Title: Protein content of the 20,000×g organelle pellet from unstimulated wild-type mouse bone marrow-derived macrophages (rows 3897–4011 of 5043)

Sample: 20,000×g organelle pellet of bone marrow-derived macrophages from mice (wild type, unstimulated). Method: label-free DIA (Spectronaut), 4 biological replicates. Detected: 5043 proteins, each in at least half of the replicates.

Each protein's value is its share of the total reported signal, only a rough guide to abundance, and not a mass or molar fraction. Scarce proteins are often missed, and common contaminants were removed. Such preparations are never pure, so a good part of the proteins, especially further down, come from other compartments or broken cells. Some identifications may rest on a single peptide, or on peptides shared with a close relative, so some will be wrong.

{"Rank": 3897, "Symbol": "Tgs1", "Accession": "Q923W1", "Protein name": "Trimethylguanosine synthase", "Amount (ppm)": 13, "Known location": "cytoplasm and nucleus"}
{"Rank": 3898, "Symbol": "Tor1b", "Accession": "Q9ER41", "Protein name": "Torsin-1B", "Amount (ppm)": 13, "Known location": "endoplasmic reticulum and nucleus"}
{"Rank": 3899, "Symbol": "Mccc1", "Accession": "Q99MR8", "Protein name": "Methylcrotonoyl-CoA carboxylase subunit alpha, mitochondrial", "Amount (ppm)": 13, "Known location": "mitochondrion"}
{"Rank": 3900, "Symbol": "Dram2", "Accession": "Q9CR48", "Protein name": "DNA damage-regulated autophagy modulator protein 2", "Amount (ppm)": 13, "Known location": "lysosome and photoreceptor inner segment"}
{"Rank": 3901, "Symbol": "Gdap2", "Accession": "Q9DBL2", "Protein name": "Ganglioside-induced differentiation-associated protein 2", "Amount (ppm)": 13, "Known location": ""}
{"Rank": 3902, "Symbol": "Mrtfa", "Accession": "Q8K4J6", "Protein name": "Myocardin-related transcription factor A", "Amount (ppm)": 13, "Known location": "cytoplasm and nucleus"}
{"Rank": 3903, "Symbol": "Pgm2l1", "Accession": "Q8CAA7", "Protein name": "Glucose 1,6-bisphosphate synthase", "Amount (ppm)": 13, "Known location": "cytoplasm and cytosol"}
{"Rank": 3904, "Symbol": "Acbd3", "Accession": "Q8BMP6", "Protein name": "Golgi resident protein GCP60", "Amount (ppm)": 13, "Known location": "Golgi and mitochondrion"}
{"Rank": 3905, "Symbol": "Dennd1a", "Accession": "Q8K382", "Protein name": "DENN domain-containing protein 1A", "Amount (ppm)": 13, "Known location": "cytoplasmic vesicle and clathrin-coated vesicle membrane"}
{"Rank": 3906, "Symbol": "Clcnka", "Accession": "Q9WUB7", "Protein name": "Chloride channel protein ClC-Ka", "Amount (ppm)": 13, "Known location": "basolateral cell membrane"}
{"Rank": 3907, "Symbol": "Lsg1", "Accession": "Q3UM18", "Protein name": "Large subunit GTPase 1 homolog", "Amount (ppm)": 13, "Known location": "cytoplasm and endoplasmic reticulum"}
{"Rank": 3908, "Symbol": "Aurkb", "Accession": "O70126", "Protein name": "Aurora kinase B", "Amount (ppm)": 13, "Known location": "nucleus and chromosome"}
{"Rank": 3909, "Symbol": "Cbx5", "Accession": "Q61686", "Protein name": "Chromobox protein homolog 5", "Amount (ppm)": 13, "Known location": "nucleus and chromosome"}
{"Rank": 3910, "Symbol": "Cpped1", "Accession": "Q8BFS6", "Protein name": "Serine/threonine-protein phosphatase CPPED1", "Amount (ppm)": 13, "Known location": "cytoplasm"}
{"Rank": 3911, "Symbol": "Pcp4l1", "Accession": "Q6W8Q3", "Protein name": "Purkinje cell protein 4-like protein 1", "Amount (ppm)": 13, "Known location": ""}
{"Rank": 3912, "Symbol": "Gaa", "Accession": "P70699", "Protein name": "Lysosomal alpha-glucosidase", "Amount (ppm)": 13, "Known location": "lysosome"}
{"Rank": 3913, "Symbol": "Map2k5", "Accession": "Q9WVS7", "Protein name": "Dual specificity mitogen-activated protein kinase kinase 5", "Amount (ppm)": 13, "Known location": "cytoplasm"}
{"Rank": 3914, "Symbol": "Dennd1b", "Accession": "Q3U1T9", "Protein name": "DENN domain-containing protein 1B", "Amount (ppm)": 13, "Known location": "cytoplasm and cytosol"}
{"Rank": 3915, "Symbol": "Klhl25", "Accession": "Q8R2P1", "Protein name": "Kelch-like protein 25", "Amount (ppm)": 13, "Known location": ""}
{"Rank": 3916, "Symbol": "Tsr1", "Accession": "Q5SWD9", "Protein name": "Pre-rRNA-processing protein TSR1 homolog", "Amount (ppm)": 13, "Known location": "nucleus and nucleolus"}
{"Rank": 3917, "Symbol": "Arhgap5", "Accession": "P97393", "Protein name": "Rho GTPase-activating protein 5", "Amount (ppm)": 13, "Known location": "cytoplasm and cell membrane"}
{"Rank": 3918, "Symbol": "Kank2", "Accession": "Q8BX02", "Protein name": "KN motif and ankyrin repeat domain-containing protein 2", "Amount (ppm)": 13, "Known location": "cytoplasm and mitochondrion"}
{"Rank": 3919, "Symbol": "Arfgap3", "Accession": "Q9D8S3", "Protein name": "ADP-ribosylation factor GTPase-activating protein 3", "Amount (ppm)": 13, "Known location": "cytoplasm and Golgi"}
{"Rank": 3920, "Symbol": "Ubac1", "Accession": "Q8VDI7", "Protein name": "Ubiquitin-associated domain-containing protein 1", "Amount (ppm)": 13, "Known location": "cytoplasm"}
{"Rank": 3921, "Symbol": "Nln", "Accession": "Q91YP2", "Protein name": "Neurolysin, mitochondrial", "Amount (ppm)": 13, "Known location": "mitochondrion and cytoplasm"}
{"Rank": 3922, "Symbol": "Rcc1", "Accession": "Q8VE37", "Protein name": "Regulator of chromosome condensation", "Amount (ppm)": 13, "Known location": "nucleus and chromosome"}
{"Rank": 3923, "Symbol": "Atf1/Creb1", "Accession": "P81269", "Protein name": "Cyclic AMP-dependent transcription factor ATF-1", "Amount (ppm)": 13, "Known location": "nucleus"}
{"Rank": 3924, "Symbol": "Mrpl2", "Accession": "Q9D773", "Protein name": "Large ribosomal subunit protein uL2m", "Amount (ppm)": 13, "Known location": "mitochondrion"}
{"Rank": 3925, "Symbol": "Gatm", "Accession": "Q9D964", "Protein name": "Glycine amidinotransferase, mitochondrial", "Amount (ppm)": 13, "Known location": "mitochondrion"}
{"Rank": 3926, "Symbol": "Homer3", "Accession": "Q99JP6", "Protein name": "Homer protein homolog 3", "Amount (ppm)": 13, "Known location": "cytoplasm and postsynaptic density"}
{"Rank": 3927, "Symbol": "Casp7", "Accession": "P97864", "Protein name": "Caspase-7", "Amount (ppm)": 13, "Known location": "cytoplasm and cytosol"}
{"Rank": 3928, "Symbol": "Jag1", "Accession": "Q9QXX0", "Protein name": "Protein jagged-1", "Amount (ppm)": 13, "Known location": "membrane and cell membrane"}
{"Rank": 3929, "Symbol": "Tbc1d2", "Accession": "B1AVH7", "Protein name": "TBC1 domain family member 2A", "Amount (ppm)": 13, "Known location": "cytoplasm and cytoplasmic vesicle"}
{"Rank": 3930, "Symbol": "Slc30a1", "Accession": "Q60738", "Protein name": "Proton-coupled zinc antiporter SLC30A1", "Amount (ppm)": 13, "Known location": "cell membrane and basolateral cell membrane"}
{"Rank": 3931, "Symbol": "Taco1", "Accession": "Q8K0Z7", "Protein name": "Translational activator of cytochrome c oxidase 1", "Amount (ppm)": 13, "Known location": "mitochondrion"}
{"Rank": 3932, "Symbol": "Stim2", "Accession": "P83093", "Protein name": "Stromal interaction molecule 2", "Amount (ppm)": 13, "Known location": "endoplasmic reticulum"}
{"Rank": 3933, "Symbol": "Syne3", "Accession": "Q4FZC9", "Protein name": "Nesprin-3", "Amount (ppm)": 13, "Known location": "nucleus and rough endoplasmic reticulum"}
{"Rank": 3934, "Symbol": "Flad1", "Accession": "Q8R123", "Protein name": "FAD synthase", "Amount (ppm)": 13, "Known location": "cytoplasm"}
{"Rank": 3935, "Symbol": "Uqcc1", "Accession": "Q9CWU6", "Protein name": "Ubiquinol-cytochrome c reductase complex assembly factor 1", "Amount (ppm)": 13, "Known location": "mitochondrion and cytoplasmic vesicle"}
{"Rank": 3936, "Symbol": "Sdhd", "Accession": "Q9CXV1", "Protein name": "Succinate dehydrogenase [ubiquinone] cytochrome b small subunit, mitochondrial", "Amount (ppm)": 13, "Known location": "mitochondrion"}
{"Rank": 3937, "Symbol": "Aga", "Accession": "Q64191", "Protein name": "N(4)-(beta-N-acetylglucosaminyl)-L-asparaginase", "Amount (ppm)": 13, "Known location": "lysosome"}
{"Rank": 3938, "Symbol": "Apip", "Accession": "Q9WVQ5", "Protein name": "Methylthioribulose-1-phosphate dehydratase", "Amount (ppm)": 13, "Known location": "cytoplasm"}
{"Rank": 3939, "Symbol": "Saa3", "Accession": "P04918", "Protein name": "Serum amyloid A-3 protein", "Amount (ppm)": 13, "Known location": "secreted"}
{"Rank": 3940, "Symbol": "Rab11fip1", "Accession": "Q9D620", "Protein name": "Rab11 family-interacting protein 1", "Amount (ppm)": 13, "Known location": "recycling endosome and cytoplasmic vesicle"}
{"Rank": 3941, "Symbol": "Rpp30", "Accession": "O88796", "Protein name": "Ribonuclease P protein subunit p30", "Amount (ppm)": 13, "Known location": "nucleus and nucleolus"}
{"Rank": 3942, "Symbol": "Sulf2", "Accession": "Q8CFG0", "Protein name": "Extracellular sulfatase Sulf-2", "Amount (ppm)": 13, "Known location": "endoplasmic reticulum and Golgi"}
{"Rank": 3943, "Symbol": "Q8WUR0", "Accession": "Q8WUR0", "Protein name": "Protein C19orf12 homolog", "Amount (ppm)": 13, "Known location": "mitochondrion and endoplasmic reticulum"}
{"Rank": 3944, "Symbol": "Kif21b", "Accession": "Q9QXL1", "Protein name": "Kinesin-like protein KIF21B", "Amount (ppm)": 13, "Known location": "cytoplasm and cytoskeleton"}
{"Rank": 3945, "Symbol": "Ap5b1", "Accession": "Q3TAP4", "Protein name": "AP-5 complex subunit beta-1", "Amount (ppm)": 13, "Known location": ""}
{"Rank": 3946, "Symbol": "Upf2", "Accession": "A2AT37", "Protein name": "Regulator of nonsense transcripts 2", "Amount (ppm)": 13, "Known location": "cytoplasm and perinuclear region"}
{"Rank": 3947, "Symbol": "Ttc5", "Accession": "Q99LG4", "Protein name": "Tetratricopeptide repeat protein 5", "Amount (ppm)": 13, "Known location": "nucleus and cytoplasm"}
{"Rank": 3948, "Symbol": "Ube2d1", "Accession": "P61080", "Protein name": "Ubiquitin-conjugating enzyme E2 D1", "Amount (ppm)": 13, "Known location": "cytoplasm"}
{"Rank": 3949, "Symbol": "Knstrn", "Accession": "Q9D9Z1", "Protein name": "Small kinetochore-associated protein", "Amount (ppm)": 13, "Known location": "nucleus and chromosome"}
{"Rank": 3950, "Symbol": "Nipsnap2", "Accession": "O55126", "Protein name": "Protein NipSnap homolog 2", "Amount (ppm)": 13, "Known location": "mitochondrion and cytoplasm"}
{"Rank": 3951, "Symbol": "Smyd3", "Accession": "Q9CWR2", "Protein name": "Histone-lysine N-methyltransferase SMYD3", "Amount (ppm)": 13, "Known location": "cytoplasm and nucleus"}
{"Rank": 3952, "Symbol": "Cd300ld", "Accession": "Q8VCH2", "Protein name": "CMRF35-like molecule 5", "Amount (ppm)": 13, "Known location": "cell membrane"}
{"Rank": 3953, "Symbol": "Lage3", "Accession": "Q9CR70", "Protein name": "EKC/KEOPS complex subunit Lage3", "Amount (ppm)": 13, "Known location": "cytoplasm and nucleus"}
{"Rank": 3954, "Symbol": "Rnaseh2a", "Accession": "Q9CWY8", "Protein name": "Ribonuclease H2 subunit A", "Amount (ppm)": 13, "Known location": "nucleus"}
{"Rank": 3955, "Symbol": "Nup160", "Accession": "Q9Z0W3", "Protein name": "Nuclear pore complex protein Nup160", "Amount (ppm)": 13, "Known location": "nucleus and nuclear pore complex"}
{"Rank": 3956, "Symbol": "Scamp5", "Accession": "Q9JKD3", "Protein name": "Secretory carrier-associated membrane protein 5", "Amount (ppm)": 13, "Known location": "cell membrane and Golgi"}
{"Rank": 3957, "Symbol": "Stx18", "Accession": "Q8VDS8", "Protein name": "Syntaxin-18", "Amount (ppm)": 13, "Known location": "endoplasmic reticulum and Golgi"}
{"Rank": 3958, "Symbol": "Alad", "Accession": "P10518", "Protein name": "Delta-aminolevulinic acid dehydratase", "Amount (ppm)": 13, "Known location": "cytoplasm and cytosol"}
{"Rank": 3959, "Symbol": "Krr1", "Accession": "Q8BGA5", "Protein name": "KRR1 small subunit processome component homolog", "Amount (ppm)": 13, "Known location": "nucleus and nucleolus"}
{"Rank": 3960, "Symbol": "Eif4ebp1", "Accession": "Q60876", "Protein name": "Eukaryotic translation initiation factor 4E-binding protein 1", "Amount (ppm)": 13, "Known location": "cytoplasm and nucleus"}
{"Rank": 3961, "Symbol": "Cnot7", "Accession": "Q60809", "Protein name": "CCR4-NOT transcription complex subunit 7", "Amount (ppm)": 13, "Known location": "nucleus and cytoplasm"}
{"Rank": 3962, "Symbol": "Pdk1", "Accession": "Q8BFP9", "Protein name": "[Pyruvate dehydrogenase (acetyl-transferring)] kinase isozyme 1, mitochondrial", "Amount (ppm)": 13, "Known location": "mitochondrion"}
{"Rank": 3963, "Symbol": "Relch", "Accession": "Q148V7", "Protein name": "RAB11-binding protein RELCH", "Amount (ppm)": 13, "Known location": "recycling endosome and Golgi"}
{"Rank": 3964, "Symbol": "Jak2", "Accession": "Q62120", "Protein name": "Tyrosine-protein kinase JAK2", "Amount (ppm)": 13, "Known location": "endomembrane system and cytoplasm"}
{"Rank": 3965, "Symbol": "Rab24", "Accession": "P35290", "Protein name": "Ras-related protein Rab-24", "Amount (ppm)": 13, "Known location": "cytoplasm and cytosol"}
{"Rank": 3966, "Symbol": "Cds2", "Accession": "Q99L43", "Protein name": "Phosphatidate cytidylyltransferase 2", "Amount (ppm)": 13, "Known location": "endoplasmic reticulum"}
{"Rank": 3967, "Symbol": "Plekhm1", "Accession": "Q7TSI1", "Protein name": "Pleckstrin homology domain-containing family M member 1", "Amount (ppm)": 13, "Known location": "autolysosome membrane and endosome membrane"}
{"Rank": 3968, "Symbol": "Ndc1", "Accession": "Q8VCB1", "Protein name": "Nucleoporin NDC1", "Amount (ppm)": 13, "Known location": "nucleus and nuclear pore complex"}
{"Rank": 3969, "Symbol": "Dnajc24", "Accession": "Q91ZF0", "Protein name": "DnaJ homolog subfamily C member 24", "Amount (ppm)": 12, "Known location": "cytoplasm and cytoskeleton"}
{"Rank": 3970, "Symbol": "Inpp5a", "Accession": "Q7TNC9", "Protein name": "Inositol polyphosphate-5-phosphatase A", "Amount (ppm)": 12, "Known location": "cell membrane and cell projection"}
{"Rank": 3971, "Symbol": "Casp9", "Accession": "Q8C3Q9", "Protein name": "Caspase-9", "Amount (ppm)": 12, "Known location": ""}
{"Rank": 3972, "Symbol": "Ivns1abp", "Accession": "Q920Q8", "Protein name": "Influenza virus NS1A-binding protein homolog", "Amount (ppm)": 12, "Known location": "cytoplasm and cytoskeleton"}
{"Rank": 3973, "Symbol": "Pno1", "Accession": "Q9CPS7", "Protein name": "RNA-binding protein PNO1", "Amount (ppm)": 12, "Known location": "nucleus and nucleolus"}
{"Rank": 3974, "Symbol": "Phka2", "Accession": "Q8BWJ3", "Protein name": "Phosphorylase b kinase regulatory subunit alpha, liver isoform", "Amount (ppm)": 12, "Known location": "cell membrane"}
{"Rank": 3975, "Symbol": "Gga2", "Accession": "Q6P5E6", "Protein name": "ADP-ribosylation factor-binding protein GGA2", "Amount (ppm)": 12, "Known location": "Golgi and endosome membrane"}
{"Rank": 3976, "Symbol": "Ctnnb1", "Accession": "Q02248", "Protein name": "Catenin beta-1", "Amount (ppm)": 12, "Known location": "cytoplasm and nucleus"}
{"Rank": 3977, "Symbol": "Zfyve19", "Accession": "Q9DAZ9", "Protein name": "Abscission/NoCut checkpoint regulator", "Amount (ppm)": 12, "Known location": "cytoplasm and cytoskeleton"}
{"Rank": 3978, "Symbol": "Tnfaip3", "Accession": "Q60769", "Protein name": "Tumor necrosis factor alpha-induced protein 3", "Amount (ppm)": 12, "Known location": "cytoplasm and nucleus"}
{"Rank": 3979, "Symbol": "Lactb2", "Accession": "Q99KR3", "Protein name": "Endoribonuclease LACTB2", "Amount (ppm)": 12, "Known location": "mitochondrion"}
{"Rank": 3980, "Symbol": "Inpp4b", "Accession": "Q6P1Y8", "Protein name": "Type II inositol 3,4-bisphosphate 4-phosphatase", "Amount (ppm)": 12, "Known location": ""}
{"Rank": 3981, "Symbol": "Larp7", "Accession": "Q05CL8", "Protein name": "La-related protein 7", "Amount (ppm)": 12, "Known location": "nucleus and nucleoplasm"}
{"Rank": 3982, "Symbol": "Bst1", "Accession": "Q64277", "Protein name": "ADP-ribosyl cyclase/cyclic ADP-ribose hydrolase 2", "Amount (ppm)": 12, "Known location": "cell membrane"}
{"Rank": 3983, "Symbol": "Mrps21", "Accession": "P58059", "Protein name": "Small ribosomal subunit protein bS21m", "Amount (ppm)": 12, "Known location": "mitochondrion"}
{"Rank": 3984, "Symbol": "Alkbh3", "Accession": "Q8K1E6", "Protein name": "Alpha-ketoglutarate-dependent dioxygenase alkB homolog 3", "Amount (ppm)": 12, "Known location": "nucleus and cytoplasm"}
{"Rank": 3985, "Symbol": "Tbl3", "Accession": "Q8C4J7", "Protein name": "Transducin beta-like protein 3", "Amount (ppm)": 12, "Known location": "nucleus and nucleolus"}
{"Rank": 3986, "Symbol": "Hvcn1", "Accession": "Q3U2S8", "Protein name": "Voltage-gated hydrogen channel 1", "Amount (ppm)": 12, "Known location": "cell membrane and apical cell membrane"}
{"Rank": 3987, "Symbol": "Dnajb12", "Accession": "Q9QYI4", "Protein name": "DnaJ homolog subfamily B member 12", "Amount (ppm)": 12, "Known location": "endoplasmic reticulum and nucleus"}
{"Rank": 3988, "Symbol": "Prpf3", "Accession": "Q922U1", "Protein name": "U4/U6 small nuclear ribonucleoprotein Prp3", "Amount (ppm)": 12, "Known location": "nucleus"}
{"Rank": 3989, "Symbol": "Ube2o", "Accession": "Q6ZPJ3", "Protein name": "(E3-independent) E2 ubiquitin-conjugating enzyme UBE2O", "Amount (ppm)": 12, "Known location": "cytoplasm and nucleus"}
{"Rank": 3990, "Symbol": "Utp18", "Accession": "Q5SSI6", "Protein name": "U3 small nucleolar RNA-associated protein 18 homolog", "Amount (ppm)": 12, "Known location": "nucleus and nucleolus"}
{"Rank": 3991, "Symbol": "Bag1", "Accession": "Q60739", "Protein name": "BAG family molecular chaperone regulator 1", "Amount (ppm)": 12, "Known location": "nucleus and cytoplasm"}
{"Rank": 3992, "Symbol": "Pcbd2", "Accession": "Q9CZL5", "Protein name": "Pterin-4-alpha-carbinolamine dehydratase 2", "Amount (ppm)": 12, "Known location": ""}
{"Rank": 3993, "Symbol": "Brat1", "Accession": "Q8C3R1", "Protein name": "Integrator complex assembly factor BRAT1", "Amount (ppm)": 12, "Known location": "nucleus and cytoplasm"}
{"Rank": 3994, "Symbol": "Xrcc1", "Accession": "Q60596", "Protein name": "DNA repair protein XRCC1", "Amount (ppm)": 12, "Known location": "nucleus and chromosome"}
{"Rank": 3995, "Symbol": "Ift140", "Accession": "E9PY46", "Protein name": "Intraflagellar transport protein 140 homolog", "Amount (ppm)": 12, "Known location": "cytoplasm and cytoskeleton"}
{"Rank": 3996, "Symbol": "Hint3", "Accession": "Q9CPS6", "Protein name": "Adenosine 5'-monophosphoramidase HINT3", "Amount (ppm)": 12, "Known location": "cytoplasm and nucleus"}
{"Rank": 3997, "Symbol": "Il4i1", "Accession": "O09046", "Protein name": "L-amino-acid oxidase", "Amount (ppm)": 12, "Known location": "secreted and cytoplasmic vesicle"}
{"Rank": 3998, "Symbol": "Fer", "Accession": "P70451", "Protein name": "Tyrosine-protein kinase Fer", "Amount (ppm)": 12, "Known location": "cytoplasm and cytoskeleton"}
{"Rank": 3999, "Symbol": "Gpr183", "Accession": "Q3U6B2", "Protein name": "G-protein coupled receptor 183", "Amount (ppm)": 12, "Known location": "cell membrane"}
{"Rank": 4000, "Symbol": "Lpcat1", "Accession": "Q3TFD2", "Protein name": "Lysophosphatidylcholine acyltransferase 1", "Amount (ppm)": 12, "Known location": "endoplasmic reticulum and Golgi"}
{"Rank": 4001, "Symbol": "Mef2a/Mef2d/Mef2c", "Accession": "Q60929", "Protein name": "Myocyte-specific enhancer factor 2A", "Amount (ppm)": 12, "Known location": "nucleus"}
{"Rank": 4002, "Symbol": "Elovl5", "Accession": "Q8BHI7", "Protein name": "Very long chain fatty acid elongase 5", "Amount (ppm)": 12, "Known location": "endoplasmic reticulum and cell projection"}
{"Rank": 4003, "Symbol": "Eef1akmt1", "Accession": "Q9CY45", "Protein name": "EEF1A lysine methyltransferase 1", "Amount (ppm)": 12, "Known location": "cytoplasm"}
{"Rank": 4004, "Symbol": "Nit2", "Accession": "Q9JHW2", "Protein name": "Omega-amidase NIT2", "Amount (ppm)": 12, "Known location": "cytoplasm"}
{"Rank": 4005, "Symbol": "Nhp2", "Accession": "Q9CRB2", "Protein name": "H/ACA ribonucleoprotein complex subunit 2", "Amount (ppm)": 12, "Known location": "nucleus and nucleolus"}
{"Rank": 4006, "Symbol": "Gcat", "Accession": "O88986", "Protein name": "2-amino-3-ketobutyrate coenzyme A ligase, mitochondrial", "Amount (ppm)": 12, "Known location": "mitochondrion and nucleus"}
{"Rank": 4007, "Symbol": "Mpc2", "Accession": "Q9D023", "Protein name": "Mitochondrial pyruvate carrier 2", "Amount (ppm)": 12, "Known location": "mitochondrion"}
{"Rank": 4008, "Symbol": "Gtf3c5", "Accession": "Q8R2T8", "Protein name": "General transcription factor 3C polypeptide 5", "Amount (ppm)": 12, "Known location": "nucleus"}
{"Rank": 4009, "Symbol": "Rpl7l1", "Accession": "Q9D8M4", "Protein name": "Large ribosomal subunit protein uL30-like 1", "Amount (ppm)": 12, "Known location": ""}
{"Rank": 4010, "Symbol": "Tbck", "Accession": "Q8BM85", "Protein name": "TBC domain-containing protein kinase-like protein", "Amount (ppm)": 12, "Known location": "cytoplasm and cytoskeleton"}
{"Rank": 4011, "Symbol": "Oard1", "Accession": "Q8R5F3", "Protein name": "ADP-ribose glycohydrolase OARD1", "Amount (ppm)": 12, "Known location": "nucleus and nucleoplasm"}